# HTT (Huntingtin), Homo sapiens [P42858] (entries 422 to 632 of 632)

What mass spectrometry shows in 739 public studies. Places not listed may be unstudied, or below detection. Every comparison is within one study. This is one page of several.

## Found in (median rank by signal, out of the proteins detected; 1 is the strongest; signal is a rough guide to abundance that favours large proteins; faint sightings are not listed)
- iPSC-derived cardiomyocytes | no. 3700 of 6500 (3 studies, 3100 to 3800)
- aortic endothelial cells | no. 4200 of 8600 (1 study)
- brain organoids (Homo sapiens with Oropouche virus) | no. 3300 of 5200 (1 study)
- liver endothelial cells | no. 4200 of 8400 (1 study)
- peripheral blood leukemia cells | no. 3400 of 5600 (3 studies, 3000 to 3600)
- blood outgrowth endothelial cells | no. 4200 of 8300 (1 study)
- head and neck squamous cell carcinoma tumor | no. 4400 of 9200 (1 study)
- skull | no. 3300 of 5100 (1 study)
- endothelial colony forming cells | no. 4200 of 8300 (1 study)
- choroid plexus organoids | no. 3600 of 6300 (1 study)
- HMC3 cells | no. 4100 of 8100 (2 studies, 2800 to 5500)
- MFM223 and MDA-MB-231 cells | no. 3900 of 6900 (1 study)
- HBEC3-KT cells | no. 3200 of 4600 (1 study)
- peripheral blood AML blasts | no. 3500 of 5500 (1 study)
- transplanted colon organoids | no. 3200 of 4700 (1 study)
- iPSC-derived astrocytes | no. 3900 of 6800 (4 studies, 3200 to 4600)
- articular chondrocytes | no. 4000 of 7200 (1 study)
- A549 cells (Homo sapiens with Human adenovirus C serotype 5) | no. 3600 of 5600 (1 study)
- Calu-3 cells | no. 4100 of 7400 (2 studies, 4000 to 4200)
- leukemic stem/progenitor cells | no. 4300 of 7800 (1 study)
- 2-cell embryo | no. 3800 of 6100 (1 study)
- SU.86.86 cells | no. 4400 of 7900 (1 study)
- iPSC-derived endothelial cells | no. 4000 of 6700 (1 study)
- jejunal mucosa | no. 3900 of 6400 (1 study)
- LS174T cells | no. 3800 of 6000 (1 study)
- astrocytes | no. 3700 of 5600 (1 study)
- PANC-1 cells | no. 4600 of 8500 (2 studies, 3700 to 5400)
- Huh1 cells | no. 3800 of 5900 (2 studies, 2000 to 5600)
- Flp-In T-REx 293 cells | no. 4600 of 8300 (1 study)
- CD8+ CAR-T cells | no. 4000 of 6400 (1 study)
- jejunal enterocytes | no. 3900 of 6200 (1 study)
- astrocytes (Homo sapiens with Severe acute respiratory syndrome coronavirus 2) | no. 3700 of 5600 (1 study)
- pericytes | no. 4100 of 6500 (1 study)
- anterior lens capsule | no. 3700 of 5500 (1 study)
- fibroblasts (Homo sapiens with Human betaherpesvirus 5) | no. 4200 of 6900 (1 study)
- DKFZ-BT40 cells | no. 3800 of 5600 (1 study)
- HUVEC-CS cells | no. 4000 of 5900 (1 study)
- QBI-293 cells | no. 4300 of 7000 (1 study)
- DKFZ-BT66 cells | no. 3900 of 5700 (1 study)
- A375R cells | no. 3900 of 5600 (1 study)
- BJ-5ta cells | no. 4200 of 6400 (1 study)
- astrocytes (Homo sapiens with Human immunodeficiency virus 1 with Severe acute respiratory syndrome coronavirus 2) | no. 3900 of 5600 (1 study)
- pericytes (Homo sapiens with Human immunodeficiency virus 1 with Severe acute respiratory syndrome coronavirus 2) | no. 4200 of 6500 (1 study)
- pericytes (Homo sapiens with Severe acute respiratory syndrome coronavirus 2) | no. 4200 of 6500 (1 study)
- left ventricle | no. 4200 of 6200 (3 studies, 2900 to 4900)
- germinal vesicle oocytes | no. 4100 of 6000 (1 study)
- cholangiocytes | no. 4600 of 7500 (1 study)
- A431 cells | no. 4900 of 8000 (2 studies, 4400 to 5400)
- 1BR3-hTERT cells | no. 4700 of 7400 (1 study)
- SK-MEL-147 cells | no. 4900 of 8000 (1 study)
- SK-MEL-2 cells | no. 4500 of 6600 (1 study)
- OV231 cells | no. 4800 of 7200 (1 study)
- LPS141 cells | no. 4600 of 6600 (1 study)
- IMR-90 cells | no. 5200 of 7500 (1 study)

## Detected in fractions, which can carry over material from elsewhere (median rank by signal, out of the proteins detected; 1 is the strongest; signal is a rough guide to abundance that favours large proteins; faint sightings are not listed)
- cerebral cortex, synaptoneurosomes | no. 320 of 5400 (1 study)
- angular gyrus, sarkosyl-insoluble fraction | no. 480 of 7500 (1 study)
- MCF-7 cells, extracellular vesicles | no. 250 of 2000 (1 study)
- Huh7 cells, cytoplasm | no. 440 of 5700 (1 study)
- angular gyrus, Sarkosyl-soluble fraction | no. 430 of 4000 (1 study)
- iPSC-derived astrocytes, culture medium | no. 490 of 3100 (1 study)
- brain white matter, myelin | no. 620 of 4600 (1 study)
- DiFi cells, extracellular nanoparticles | no. 330 of 1300 (1 study)
- metastatic melanoma tissue, extracellular vesicles | no. 720 of 6000 (1 study)
- RT4 cells, amyloid fraction | no. 360 of 1300 (1 study)
- Jurkat cells, extracellular vesicles | no. 880 of 3600 (1 study)
- plasma cells, cell surface | no. 900 of 3500 (1 study)
- HEK293 cells, cytosol | no. 960 of 3500 (1 study)
- HEK293T cells, microsomes | no. 1400 of 6400 (1 study)
- spinal cord, synaptoneurosomes | no. 1300 of 5500 (1 study)
- fibroblasts, cytosol | no. 1400 of 6100 (1 study)
- fibroblasts, cytosol (Homo sapiens with Murine respirovirus) | no. 1400 of 5900 (1 study)

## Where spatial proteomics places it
- cytosol | NCI-H2009 cells, NCI-H727 cells, iNeurons, A549 cells

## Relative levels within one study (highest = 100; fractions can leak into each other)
- HCC1419 cells 100, BT-20 cells 88, SUM149PT cells 71, MCF7 cells 69, down to HCC1143 cells 45
- SKM-1 cells 100, SD-1 cells 94, Mono-Mac-6 cells 87, OCI-AML5 cells 86, down to UT-7 cells 10
- COG-LL-356h cells 100, CCRF-SB cells 95, Kasumi-10 cells 66, TALL-104 cells 60, down to 697 cells 30
- TT cells 100, COR-L24 cells 33, KYSE-270 cells 26, SU.86.86 cells 19
- HEK293T cells 100, RPE1 cells 76, U2OS cells 53, HCT116 cells 18
- MCF7 cells 100, NCI-H1975 cells 79, SK-MEL-2 cells 77, Jurkat cells 77, down to K562 cells 15
- Panc 10.05 cells 100, AsPC-1 cells 38, MIA PaCa-2 cells 28, HPAC cells 19, down to PANC-1 cells 6
- fractions of neural stem cells: cytosol 100, whole 85, nucleus 43
- NOMO-1 cells 100, MOLM-16 cells 64, K562 cells 50

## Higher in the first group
- 22Rv1 prostate cancer cells vs benign RWPE-1 cells, both in MEM, in human 22Rv1 prostate cancer cells vs human RWPE-1 benign prostate epithelial cells: 3.5× (n=3)
- EBV infection (7 days) vs uninfected, in primary B cells isolated from human peripheral blood and cultured: 1.4× (n=3)
- EBV infection (14 days) vs uninfected, in primary B cells isolated from human peripheral blood and cultured: 1.6× (n=3)
- EBV infection (28 days) vs uninfected, in primary B cells isolated from human peripheral blood and cultured: 1.6× (n=3)
- COVID-19 patients vs healthy controls, in high-abundance-protein-depleted serum from adult humans: 1.3× (n=7)
- SARS-CoV-2 infection (24 h) vs mock, in human Calu-3 cells: 1.4× (n=3)
- rosiglitazone vs solvent control, in adipocytes differentiated in culture from stromal vascular fraction cells of human subcutaneous adipose tissue: 2× (n=7)
- 10 µM DUBTAC A1 (48 h) vs DMSO, in human Huh7 cells: 1.5× (n=3)
- day 7 of neuronal induction vs undifferentiated iPSCs, in human iPSC-derived cells carrying doxycycline-inducible NGN2, cultured feeder-free: 1.6× (n=3)
- differentiation day 4 (96 h) vs proliferating myoblasts (day -1), in immortalized human KM155C25 skeletal muscle satellite cells: 1.4× (n=3)
- hepatocellular carcinoma tumor vs adjacent non-tumor tissue, in liver tissue from patients with hepatocellular carcinoma: 1.7× (n=124)
- LNCaP prostate cancer cells vs benign RWPE-1 cells, both in MEM, in human LNCaP prostate cancer cells vs human RWPE-1 benign prostate epithelial cells: 1.6× (n=3)
- day 15 of differentiation vs day 0, wild type, in human LUHMES cells differentiated towards neurons in culture: 2.2× (n=3)
- M1 macrophages vs monocytes, in monocyte-derived myeloid cells from healthy human blood donors vs monocytes from healthy human blood donors: 1.8× (n=3)
- M2 macrophages vs monocytes, in monocyte-derived myeloid cells from healthy human blood donors vs monocytes from healthy human blood donors: 2× (n=3)
- long-term estrogen-deprived (LTED) cells in their own estrogen-free medium vs parental cells in normal medium, in human MCF7 breast cancer cells: 1.7× (n=3)
- long-term estrogen deprivation vs parental regular medium, in human MCF7 breast cancer cells: 1.9× (n=3)
- palbociclib (7 days) vs DMSO, in serum-containing medium, in human MDA-MB-231 breast cancer cells: 1.7× (n=2)
- palbociclib (7 days) vs DMSO, serum-free medium for the last 24 h, in human MDA-MB-231 breast cancer cells: 1.6× (n=3)
- PC3 prostate cancer cells vs benign RWPE-1 cells, both in MEM, in human PC3 prostate cancer cells vs human RWPE-1 benign prostate epithelial cells: 2.9× (n=3)
- day 8 vs day 0 of neuronal induction, 2D culture, in human ReNcell neural stem cells differentiated into neurons: 1.3× (n=2)
- retinoic acid (7 days) vs vehicle, in human SH-SY5Y neuroblastoma cells: 1.9× (n=3)
- retinoic acid then retinoic acid plus TPA in 10% FBS for 6 days vs undifferentiated, in human SH-SY5Y neuroblastoma cells: 1.5× (n=3)
- retinoic acid then retinoic acid plus TPA in 3% FBS for 6 days vs undifferentiated, in human SH-SY5Y neuroblastoma cells: 1.6× (n=3)
- PMA-differentiated M0 macrophages vs undifferentiated THP-1 monocytes, in PMA-differentiated human THP-1 macrophages vs human THP-1 cells: 2.2× (n=3)

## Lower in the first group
- NS1 G184R vs NS1 G184 virus (dsRNA-binding mutant, F103/M106 background), in human A549 cells: quantified only in dsRBD mutant FM G184 (n=6)
- c9+FTLD-TDP vs healthy control, in brain tissue from human donors: 2.1× (n=10)
- 17-AAG vs DMSO, in CHIP knockout cells, in human cultured cell line: 5.6× (n=3)
- 3D bioreactor vs 2D plate culture, exomeres, in conditioned medium of human DiFi colorectal cancer cells: 8.6× (n=3)
- cerebral amyloid angiopathy vs non-demented controls (Braak 0-3), in frontal cortex tissue homogenates from human donors: 2.2× (n=5)
- BRG1 knockout after 8 months vs early time point, in human HCT116 colorectal cancer cells: 1.5× (n=2)
- hypoxia (1% O2, 1 week) vs normoxia (21% O2), in human HEK293 wild-type cells: 1.9× (n=3)
- chronic heat stress 39 °C for 1 day vs 37 °C, wild type, in human HEK293T cells: 1.5× (n=3)
- narciclasine (24 h) vs DMSO, in human HMC3 microglial cells: 1.5× (n=3)
- DMAG-17 (3 days) vs untreated, in proliferative early-passage human IMR90 lung fibroblasts: 1.9× (n=3)
- day 60 vs day 5 of maturation, cTnC D65A mutant, in human iPSC-derived cardiomyocytes: 3.3× (n=3)
- HTT antisense oligonucleotide vs non-targeting control antisense oligonucleotide, in human iPSC-derived cortical neurons: 15× (n=5)
- day 4 of differentiation vs day 0 iPSCs, in human Ff-I01 iPSCs differentiated into hepatocyte-like cells in 2D culture: 1.7× (n=2)
- day 7 of differentiation vs day 0 iPSCs, in human Ff-I01 iPSCs differentiated into hepatocyte-like cells in 2D culture: 2.7× (n=3)
- day 9 of differentiation vs day 0 iPSCs, in human Ff-I01 iPSCs differentiated into hepatocyte-like cells in 2D culture: 1.8× (n=3)
- day 11 of differentiation vs day 0 iPSCs, in human Ff-I01 iPSCs differentiated into hepatocyte-like cells in 2D culture: 1.8× (n=3); this study has 3 more such comparisons
- erdafitinib-resistant vs parental, in human JMSU1 bladder cancer cells: 1.6× (n=3)
- palbociclib (7 days) vs DMSO, in serum-free culture medium of human MDA-MB-231 breast cancer cells: 1.5× (n=3)
- PMA vs untreated, in human MO3.13 oligodendroglial cell line: 2.5× (n=3)
- 5 uM brequinar (7 days) vs DMSO, in human PaTu-8902 pancreatic cancer cells: 1.4× (n=3)
- 10 µM TBBPA vs DMSO (8 days), in in vitro differentiated human SGBS adipocytes: 1.7× (n=4)
- reconditioning with whole blood vs decellularized, in tissue-engineered human veins: 1.3× (n=15)

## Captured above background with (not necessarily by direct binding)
- FLAG-SPSB1 pull-down vs empty vector pull-down, in anti-FLAG pull-downs from human 293FT cells: quantified only in SPSB1 bait (n=4)
- APEX2-ILK induced vs not induced, in streptavidin pull-downs of BN2-labeled proteins from human cells with doxycycline-inducible APEX2-ILK: 2× (n=3)
- E273T envelope pull-down vs control pull-down, in anti-FLAG pull-downs from human HaCaT keratinocytes expressing FLAG-tagged dengue virus envelope protein: quantified only in HaCaT E273T (n=3)
- APEX2-ULK1 vs APEX2 alone, both with non-targeting siRNA, in APEX2 proximity-labelling streptavidin pull-downs from human HEK293 Flp-In T-REx cells: 3.4× (n=3)
- APEX2-ULK1 vs APEX2 alone, both with FIP200 siRNA, in APEX2 proximity-labelling streptavidin pull-downs from human HEK293 Flp-In T-REx cells: 4× (n=3)
- ARL6IP1-FAM134B heterodimer (V1-ARL6IP1/V2-FAM134B) pull-down vs Venus control, in GFP-Trap pull-downs from human HEK293T cells transiently expressing split-Venus constructs: quantified only in Heterodimer (n=3)
- anti-HTT antibody pull-down vs anti-GFP antibody pull-down, in anti-immunoprecipitates from human iPSC-derived striatal neurons: 910× (n=12)
- EV RNA-tagged pull-down vs control, 3 h co-incubation, in RNA-binding protein pull-downs from human Jurkat T cells co-incubated with EVs from RBE cells: 3.6× (n=3)
- EV RNA-tagged pull-down vs control, 5 h co-incubation, in RNA-binding protein pull-downs from human Jurkat T cells co-incubated with EVs from RBE cells: 4.8× (n=3)
- TRIM24 pull-down vs IgG, in RIME pull-downs from human MCF-7 cells: quantified only in MCF-7 TRIM24 (n=4)

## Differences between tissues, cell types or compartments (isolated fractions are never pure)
- late vs early endosomes, infected without amphotericin B, in Homo sapiens A549 cells: 1.6× lower (n=3)
- density fraction 4 (endo-lysosomal-enriched EVs) vs fraction 1 (plasma membrane-enriched EVs), in extracellular vesicles isolated by density gradient from postmortem brain tissue of individuals with Alzheimer's disease: 1.7× higher (n=8)
- density fraction 8 vs fraction 1, in extracellular vesicles isolated by density gradient from postmortem brain tissue of individuals with Alzheimer's disease: 3× higher (n=5)
- immune-enriched vs tumor-enriched cellular neighborhood, in archival FFPE triple-negative breast cancer tissue, laser-microdissected cellular neighborhoods: 2× higher (n=4)
- nucleus vs cytosol, resting cells, in Homo sapiens CD4+ T cells: 4.2× lower (n=3)
- membrane/organelle fraction vs cytosol, resting cells, in Homo sapiens CD4+ T cells: 3.1× lower (n=3)
- isolated cerebral vessels vs bulk cortical tissue, in cortical brain tissue of healthy adult humans: 3.2× lower (n=4)
- supermeres vs extracellular vesicle pellet, 2D culture, in conditioned medium of human DiFi colorectal cancer cells: quantified only in EV pellet 2D (n=3)
- HCT116 vs HCT15 cells, both with BSA vehicle, in Homo sapiens: 4.9× lower (n=6)
- nuclear fraction vs cytoplasmic fraction, in Homo sapiens HEK293F cells: 2.3× lower (n=4)
- microsomes vs cell lysate, in human HEK293T cells expressing cleavable epitope-tagged REEP5: 1.4× lower (n=3)
- neurites vs somata, wild-type ZNF804A, in Homo sapiens iPSC-derived cortical neurons: 3.3× higher (n=5)
- nucleus vs whole cell input, in human neural stem cells: 2× lower (n=4)
- nucleus vs cytosol, in human neural stem cells: 2.3× lower (n=4)
- white matter vs cortex in control brain, in laser-microdissected formalin-fixed post-mortem human brain tissue: 3× lower (n=3)

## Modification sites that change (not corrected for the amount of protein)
- S1177 phosphorylation (P42858): 10% serum (10 min) vs untreated, in human DLD-1 cells: 2× lower (n=4)
- S1179 phosphorylation (P42858): 10% serum (10 min) vs untreated, in human cardiac myocytes (HCM) in culture: 4.8× lower (n=4)
- S1179 phosphorylation (P42858): DYRK1B-SFB overexpression (doxycycline, 36 h) vs DYRK1B control line, in human RPE1 epithelial cells: 2× lower (n=2)
- S1179 phosphorylation (P42858): 4 days vs 0 min of differentiation, in human pluripotent stem cells differentiating into cerebral organoids: 1.5× lower (n=4)
- S1179 phosphorylation (P42858): 8 days vs 0 min of differentiation, in human pluripotent stem cells differentiating into cerebral organoids: 1.3× lower (n=4)
- S1199 phosphorylation (P42858): 10% serum (10 min) vs untreated, in human cardiac myocytes (HCM) in culture: 2.2× higher (n=4)
- S1199 phosphorylation (P42858): orthochromatic stage vs polychromatophilic stage, in FACS-sorted erythroid cells from in vitro differentiation of human CD34+ hematopoietic stem and progenitor cells: 2.5× lower (n=4)
- S1199 phosphorylation (P42858): MRTX1257 (24 h) vs DMSO, in human NCI-H358 lung cancer cells: 1.7× lower (n=4)
- S1199 phosphorylation (P42858): MRTX1257 (24 h) vs DMSO, in human MIA PaCa-2 pancreatic cancer cells: 1.5× lower (n=4)
- S1199 phosphorylation (P42858): 10% serum (10 min) vs untreated, in human MIA PaCa-2 cells: 1.7× lower (n=4)
- S1199 phosphorylation (P42858): DYRK1A(WT)-SFB overexpression vs parental, in human RPE-1 retinal pigment epithelial cells: 2.1× lower (n=4)
- S1199 phosphorylation (P42858): kinase-dead DYRK1A(K188R)-SFB vs wild-type DYRK1A-SFB overexpression, in human RPE-1 retinal pigment epithelial cells: 2.1× higher (n=4)
- S1199 phosphorylation (P42858): 2 µM rosiglitazone vs solvent control, in differentiated human SGBS adipocytes at day 12: 37× higher (n=4)
- S1199 phosphorylation (P42858): SCF (8 min) vs untreated, in human skin-derived mast cells cultured from skin: 2.6× higher (n=3)
- S1199 phosphorylation (P42858): SCF (30 min) vs untreated, in human skin-derived mast cells cultured from skin: 3.4× higher (n=3)
- S1199 phosphorylation (P42858): SCF (8 min) vs untreated, in human skin-derived mast cells cultured from foreskin tissue: 2.6× higher (n=3)
- S1199 phosphorylation (P42858): SCF (30 min) vs untreated, in human skin-derived mast cells cultured from foreskin tissue: 3.4× higher (n=3)
- S1862 phosphorylation (P42858): MRTX1257 (24 h) vs DMSO, in human NCI-H358 lung cancer cells: 1.3× lower (n=4)
- S1864 phosphorylation (P42858): 30 min anti-IgM stimulation vs unstimulated, both with DMSO solvent, in human BL-2 Burkitt lymphoma cells: 1.6× lower (n=2)
- S1864 phosphorylation (P42858): Salmonella infection (2 h) vs uninfected, in human HCT116 cells: 2.1× higher (n=3)
- S1864 phosphorylation (P42858): Salmonella infection for 2 h vs 30 min, in human HCT116 cells: 1.7× higher (n=3)
- S1870 phosphorylation (P42858): 30 min anti-IgM stimulation vs unstimulated, both with DMSO solvent, in human BL-2 Burkitt lymphoma cells: 1.4× higher (n=2)
- S1874 phosphorylation (P42858): SARS-CoV-2 infection (24 h) vs mock, in human A549-ACE2 cells: 5× higher (n=3)
- S1874 phosphorylation (P42858): 30 min anti-IgM stimulation vs unstimulated, both with DMSO solvent, in human BL-2 Burkitt lymphoma cells: 1.6× higher (n=2)
- S1874 phosphorylation (P42858): 10% serum (10 min) vs untreated, in human cardiac myocytes (HCM) in culture: 4.2× higher (n=4)
- S1874 phosphorylation (P42858): 10% serum (10 min) vs untreated, in human DLD-1 cells: 1.6× higher (n=4)
- S1874 phosphorylation (P42858): 10% serum (10 min) vs untreated, in human HaCaT cells: 2.7× higher (n=4)
- S1874 phosphorylation (P42858): tamoxifen-resistant (TAMR) vs parental, both serum-starved and unstimulated, in human MCF7 breast cancer cells: 6.8× higher (n=3)
- S1874 phosphorylation (P42858): MRTX1257 (24 h) vs DMSO, in human MIA PaCa-2 pancreatic cancer cells: 1.4× higher (n=4)
- S1874 phosphorylation (P42858): cisplatin for 24 h vs untreated, V5 control cells, in human OVCAR5 ovarian cancer cells: quantified only in V5 untreated (n=4)
- S1874 phosphorylation (P42858): USP7 inhibitor (2 h) vs untreated, in human retinal pigment epithelial cells: 1.5× higher (n=3)
- S1874 phosphorylation (P42858): okadaic acid vs untreated, in human retinal pigment epithelial cells: 1.3× higher (n=3)
- S1874 phosphorylation (P42858): lipid-tethered Siglec-9 glycopolypeptide vs vehicle, both with LPS for 5 min, in CMAS knockout THP-1 macrophages stimulated with LPS: 1.5× higher (n=3)
- S1874 phosphorylation (P42858): TNF (3 h) vs DMSO vehicle, in human U937 cells (control clones): 3.3× higher (n=7)
- S2934 phosphorylation (P42858): MRTX1257 (72 h) vs DMSO, in human NCI-H358 lung cancer cells: 1.3× lower (n=4)
- S415 phosphorylation (P42858): 8 days vs 0 min of differentiation, in human pluripotent stem cells differentiating into cerebral organoids: 1.7× higher (n=4)
- S417 phosphorylation (P42858): 2 µM rosiglitazone vs solvent control, in differentiated human SGBS adipocytes at day 12: 4.8× higher (n=4)
- S419 phosphorylation (P42858): 10% serum (10 min) vs untreated, in human cardiac myocytes (HCM) in culture: 28× lower (n=4)
- S419 phosphorylation (P42858): DYRK1B-SFB overexpression (doxycycline, 36 h) vs DYRK1B control line, in human RPE1 epithelial cells: 2.9× lower (n=2)
- S419 and/or S432 phosphorylation (P42858): CT45 siRNA vs control siRNA, untreated, in human 59M ovarian cancer cells: 1.7× lower (n=4)
- S430 phosphorylation (P42858): 10 µM ALGERNON (72 h) vs untreated, in human U251 glioblastoma cells: 1.8× lower (n=4)
- S432 phosphorylation (P42858): 10% serum (10 min) vs untreated, in human cardiac myocytes (HCM) in culture: 2.6× lower (n=4)
- S432 phosphorylation (P42858): 10% serum (10 min) vs untreated, in human DLD-1 cells: 1.6× lower (n=4)
- S432 phosphorylation (P42858): 10% serum (10 min) vs untreated, in human HaCaT cells: 2.4× lower (n=4)
- S432 phosphorylation (P42858): cardiac progenitor cell EVs (30 min) vs PBS, in human HMEC-1 microvascular endothelial cells: 5.1× higher (n=3)
- S432 phosphorylation (P42858): 10% serum (10 min) vs untreated, in human ML-1 cells: 2.1× lower (n=4)
- S432 phosphorylation (P42858): 2 µM rosiglitazone vs solvent control, in differentiated human SGBS adipocytes at day 12: 5.8× higher (n=4)
- S432 phosphorylation (P42858): insulin (10 nM, 15 min) vs unstimulated, in human SH-SY5Y neuroblastoma cells, serum-starved for 4 h: 1.8× lower (n=5)
- S432 phosphorylation (P42858): IGF-1 (10 nM, 15 min) vs unstimulated, in human SH-SY5Y neuroblastoma cells, serum-starved for 4 h: 2× lower (n=6)
- S432 phosphorylation (P42858): 1Ins analog (10 nM, 15 min) vs unstimulated, in human SH-SY5Y neuroblastoma cells, serum-starved for 4 h: 2× lower (n=6)
- S432 phosphorylation (P42858): SCF (30 min) vs untreated, in human skin-derived mast cells cultured from skin: 2.2× higher (n=3)
- S432 phosphorylation (P42858): SCF (30 min) vs untreated, in human skin-derived mast cells cultured from foreskin tissue: 2.2× higher (n=3)
- S640 phosphorylation (P42858): cisplatin for 24 h vs untreated, V5-CT45 cells, in human OVCAR5 ovarian cancer cells: quantified only in CT45 cisplatin 24h (n=4)
- S640 phosphorylation (P42858): differentiated adipocytes (solvent) vs preadipocytes, in differentiated human SGBS adipocytes at day 12 vs human SGBS preadipocytes: 2.3× higher (n=4)
- S640 phosphorylation (P42858): MRTX1257 (72 h) vs DMSO, in human SW837 colorectal cancer cells: 2× higher (n=4)
- S642 phosphorylation (P42858): MRTX1257 (72 h) vs DMSO, in human SW837 colorectal cancer cells: 1.6× higher (n=4)
- S643 phosphorylation (P42858): 2 µM rosiglitazone vs solvent control, in differentiated human SGBS adipocytes at day 12: 5.3× higher (n=4)
- T1173 phosphorylation (P42858): okadaic acid vs untreated, in human retinal pigment epithelial cells: 1.9× higher (n=3)